Liver lipids in aged versus young male C57BL/6J mice, negative mode

Livers from 112-week-old and 8-week-old male C57BL/6J mice fed the same chow were homogenised in isopropanol and analysed by reversed-phase LC-MS in negative mode. This mode covers PE, PI, PS, PG, cardiolipin, ceramides, hexosylceramides, sulfatides, gangliosides and free fatty acids.

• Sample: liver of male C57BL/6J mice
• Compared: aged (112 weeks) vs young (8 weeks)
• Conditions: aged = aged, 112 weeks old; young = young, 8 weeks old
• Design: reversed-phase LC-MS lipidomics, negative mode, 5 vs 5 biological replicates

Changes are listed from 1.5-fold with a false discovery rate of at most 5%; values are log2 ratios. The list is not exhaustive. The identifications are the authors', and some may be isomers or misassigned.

Of 453 compounds compared, 44 were higher and 36 lower in “aged” than in “young”.

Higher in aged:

| molecule | log2 ratio |
| --- | --- |
| GD1 17:0 | +2.3 |
| PG 40:5 | +2.2 |
| PE 42:1 | +2.0 |
| SHexCer 23:2 | +2.0 |
| HexCer with a 26:0 acyl chain | +1.7 |
| LPA 20:4 | +1.5 |
| PG 40:3 | +1.5 |
| GD1 16:0 | +1.4 |
| HexCer with a 22:1 acyl chain | +1.3 |
| GD1 24:2 | +1.3 |
| PG 38:2 | +1.2 |
| CL 66:3 | +1.2 |
| LPG 22:5 | +1.2 |
| HexCer with a 25:0 acyl chain | +1.1 |
| HexCer with a 25:1 acyl chain | +1.1 |
| PE O-40:8 | +1.1 |
| PS 44:0 | +1.0 |
| MLCL 52:4 | +1.0 |
| LPS 18:1 | +1.0 |
| HexCer with a 24:2 acyl chain | +0.9 |
| LPS 24:2 | +0.9 |
| HexCer 20:0;O | +0.9 |
| PE O-34:1 | +0.9 |
| PE 32:0 | +0.9 |
| PE O-40:2 | +0.8 |
| HexCer with a 24:1 acyl chain | +0.8 |
| PI 38:2 | +0.8 |
| HexCer with a 24:0 acyl chain | +0.7 |
| LPS 22:5 | +0.7 |
| PG 40:6 | +0.7 |
| PE 42:8 | +0.7 |
| HexCer with a 23:0 acyl chain | +0.7 |
| HexCer with a 23:1 acyl chain | +0.7 |
| PE O-38:6 | +0.7 |
| LPE O-20:2 | +0.7 |
| HexCer with a 20:0 acyl chain | +0.7 |
| LPG 22:6 | +0.7 |
| LPE 22:1 | +0.6 |
| LPE 20:2 | +0.6 |
| CL 72:5 | +0.6 |
| PE 44:5 | +0.6 |
| LPG 18:1 | +0.6 |
| PI 38:5 | +0.6 |
| PG 36:3 | +0.6 |

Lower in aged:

| metabolite | log2 ratio |
| --- | --- |
| PG 34:0 | -2.0 |
| FA 22:0 | -1.4 |
| LPA 16:0 | -1.3 |
| PE 38:8 | -1.3 |
| PE 34:5 | -1.2 |
| PG 36:2 | -1.1 |
| PE 40:9 | -1.0 |
| Cer with a 21:0 acyl chain | -1.0 |
| PE 34:4 | -1.0 |
| FA 18:3 | -1.0 |
| LPG 18:0 | -0.9 |
| PE O-37:7 | -0.9 |
| Cer with a 22:0 acyl chain | -0.9 |
| PI 34:3 | -0.9 |
| PE 40:4 | -0.8 |
| Cer with a 16:1 acyl chain | -0.8 |
| Cer with a 14:0 acyl chain | -0.8 |
| PG 36:1 | -0.8 |
| HexCer 24:0;O | -0.8 |
| PE O-36:7 | -0.8 |
| deoxyDHCer 22:0 | -0.8 |
| PE 34:2 | -0.7 |
| PS 42:11 | -0.7 |
| HexCer 24:1;O | -0.7 |
| Cer with a 22:1 acyl chain | -0.7 |
| Cer 18:0;O3/22:0 | -0.7 |
| PG 38:4 | -0.7 |
| LPI 18:0 | -0.7 |
| PE O-42:7 | -0.7 |
| Cer with a 20:0 acyl chain | -0.7 |
| PE 42:6 | -0.6 |
| PS 44:8 | -0.6 |
| GM3 22:0 | -0.6 |
| S1P | -0.6 |
| PE 32:2 | -0.6 |
| deoxyDHCer 24:0 | -0.6 |

A group of non-hydroxylated hexosylceramides, mostly with very-long acyl chains, is higher in aged livers, whereas several ceramides, two hydroxylated hexosylceramides and two deoxydihydroceramides are lower, suggesting more glycosylation of ceramide with age. Shifts in PE, PG and lysophospholipids go in both directions, some reaching about 4-fold, and are spread across species without a single dominant theme. The aged mice were much heavier than the young ones, which may contribute to differences.